Title: Carbonic anhydrase-related protein (Ca8), Mus musculus

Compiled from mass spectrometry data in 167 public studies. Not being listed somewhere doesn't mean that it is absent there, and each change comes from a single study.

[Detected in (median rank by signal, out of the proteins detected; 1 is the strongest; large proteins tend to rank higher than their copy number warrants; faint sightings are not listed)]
cerebellum; #170 of 3500 (12 studies, middle half 98 to 250)
Purkinje cells; #220 of 2600 (1 study)
C2C12 cells; #440 of 7200 (1 study)
Paneth cells; #1100 of 4600 (1 study)
mast cells; #1300 of 6600 (1 study)
liver endothelial cells; #1100 of 4100 (1 study)
liver sinusoidal endothelial cells; #1500 of 6500 (1 study)
Paneth cells (Mus musculus with Salmonella enterica); #1200 of 4600 (1 study)
brain; #1400 of 5700 (30 studies, middle half 790 to 2200)
alveolar type 2 cells; #1300 of 3700 (1 study)
type II pneumocytes; #920 of 1600 (1 study)
liver; #1900 of 5300 (62 studies, middle half 1700 to 2400)
proximal colon; #2000 of 5900 (1 study)
primary myoblasts; #2300 of 6000 (1 study)
astrocytes; #2300 of 6200 (1 study)
lung; #2400 of 6000 (16 studies, middle half 1900 to 2900)
cortex; #2600 of 6700 (1 study)
large intestine; #2900 of 7300 (1 study)
neural retina; #2900 of 6200 (2 studies, 2800 to 2900)
hippocampus; #3000 of 5800 (6 studies, 1300 to 4300)
retina; #3000 of 5400 (6 studies, 1500 to 3500)
lung adenocarcinoma cells; #3200 of 5500 (1 study)
primary hepatocytes; #3000 of 4900 (2 studies, 2700 to 3300)
small intestine; #3800 of 6900 (1 study)
midbrain; #3400 of 5100 (1 study)
cerebral cortex; #4200 of 7700 (2 studies, 3400 to 4900)
right ventricle; #3400 of 4900 (1 study)
spinal cord stem cell cultures; #4200 of 7700 (1 study)
pancreatic islets; #4100 of 7200 (4 studies, 2500 to 4100)
colon; #4700 of 9400 (2 studies, 4700 to 4800)
heart; #3500 of 5100 (4 studies, 2600 to 4300)
cardiomyocytes; #3700 of 5500 (1 study)
ileum; #3900 of 6100 (1 study)
immortalized bone marrow-derived macrophages; #4100 of 6300 (1 study)
lung tumor; #3800 of 5500 (1 study)
adipose tissue; #4200 of 6500 (1 study)
thalamus; #4900 of 8800 (1 study)
hepatocytes; #4300 of 6600 (3 studies, 1800 to 4900)
tenocytes; #4200 of 6200 (1 study)
glomeruli; #5600 of 9700 (1 study)
stomach; #5300 of 7700 (3 studies, 4600 to 5700)
brown adipose tissue; #5500 of 7900 (1 study)

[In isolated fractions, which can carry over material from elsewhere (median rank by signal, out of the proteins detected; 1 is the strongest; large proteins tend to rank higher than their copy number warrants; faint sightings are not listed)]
cerebellum, synaptic membranes; #120 of 3000 (1 study)
C2C12 cells, cytoplasm; #640 of 6900 (1 study)
brain and spinal cord, myelin; #880 of 4400 (1 study)

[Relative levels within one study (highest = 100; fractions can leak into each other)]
cerebellum 100, skeletal muscle 74, heart 54, lung 42, down to spleen 26
brain 100, liver 28, kidney 10
cerebellum 100, hippocampus 3, cerebral cortex 2
brain 100, liver 31, kidney 9
liver 100, brain 74, lung 62, large intestine 53, down to stomach 28
cerebellum 100, tectum 1, striatum 1, septum 1, down to frontal cortex 1

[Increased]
4 weeks vs 1 week of age, in brain of C57BL/6J mice: 4.9× (n=9)
Elp3 knockout vs control, both with 50 nM rapamycin, in mouse EPP2 pancreatic cancer cells with doxycycline-induced Cas9: 1.6× (n=5)
50 nM rapamycin (40 h) vs DMSO in Elp3 knockout cells, in mouse EPP2 pancreatic cancer cells with doxycycline-induced Cas9: 1.5× (n=5)
high-fat diet, L-NAME and chronic hypoxia vs standard chow diet, in left ventricle of adult mice: 1.6× (n=5)
4 weeks vs 1 week of age, in liver of C57BL/6J mice: 2× (n=10)
beta-cell Vps41 knockout vs floxed control, in pancreatic islets of female mice: 1.6× (n=3)
beta-cell Atg7 knockout vs littermate control, in islets of Langerhans from young adult mice: 1.4× (n=3)
old (20 months) vs young (3 months), in right ventricle of male C57BL/6J mice: 1.5× (n=5)

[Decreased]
Pex2 knockout vs control, in cerebral cortex of 10-day-old mice: 1.7× (n=5)
48 h of epiblast-like cell induction vs untreated, in mouse embryonic stem cells (E14TG2a) differentiated towards epiblast-like cells: 2.2× (n=4)
72 h of epiblast-like cell induction vs untreated, in mouse embryonic stem cells (E14TG2a) differentiated towards epiblast-like cells: quantified only in 0 min (n=4)
differentiated enterocyte-like state (Wnt inhibition with IWP-2) vs crypt-like state (Wnt stimulation with CHIR99021), in mini-gut organoids grown from mouse Lgr5+ intestinal stem cells in Matrigel: 2.3× (n=3)
differentiated (Wnt inhibition, IWP-2) vs crypt-like (Wnt stimulation, CHIR99021), in mini-gut organoids grown in Matrigel from mouse Lgr5+ intestinal stem cells: 2× (n=3)
CCl4 vs olive oil control, in liver of male C57BL/6 mice: 1.4× (n=3)
liver-specific Lonp1 knockout vs wild type, in liver of mice: 2.3× (n=3)
hepatocyte-specific Atg7 knockout vs control, in cytoplasmic fraction of livers from 3-month-old C57BL/6 mice: 1.9×
hepatocyte Atg7 knockout with p62 S351A vs control, in cytoplasmic fraction of livers from 3-month-old C57BL/6 mice: 1.6×
Tmed6 knockdown vs control, in mouse MIN6 pancreatic beta-cells: 2.3× (n=4)
Oat knockout vs heterozygous, in retina of Oat mutant mouse line: 1.6× (n=4)
14-week-old vs 4-week-old females, in sciatic nerve of C57BL/6J mice: 2× (n=3)

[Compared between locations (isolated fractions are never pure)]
isolated brain endothelial cells vs full brain tissue, in Mus musculus: 110× lower (n=4)
cerebellum vs hippocampus, males, in Mus musculus synaptic membranes: 32× higher (n=4)
cerebellum vs frontal cortex, in Mus musculus: 110× higher (n=8)
kidney vs brain, in Mus musculus: 9.7× lower (n=2)
kidney vs brain, in Mus musculus: 11× lower (n=2)
kidney vs liver, ZT4, in Mus musculus nuclear extract: 10× lower (n=3)
kidney vs liver, ZT10, in Mus musculus nuclear extract: 10× lower (n=3)
liver vs brain, in Mus musculus: 3.6× lower (n=2)
liver vs brain, in Mus musculus: 3.2× lower (n=2)
lung vs liver, ZT7, in Mus musculus nuclear extract: 2.9× higher (n=3)
lung vs liver, ZT10, in Mus musculus nuclear extract: 1.7× lower (n=3)
telencephalon vs cerebellum, in Mus musculus: 3.3× lower (n=4)